Neurospora crassa Dolichyl-diphosphooligosaccharide--protein glycosyltransferase subunit WBP1 (NCU00669)

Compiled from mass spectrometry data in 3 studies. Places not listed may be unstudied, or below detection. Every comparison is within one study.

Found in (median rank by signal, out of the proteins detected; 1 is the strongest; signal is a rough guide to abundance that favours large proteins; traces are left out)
- conidia — rank 730 of 3600 (1 study)
- mycelium — rank 780 of 3600 (1 study)
- cultured cells — rank 900 of 3200 (2 studies, 770 to 1000)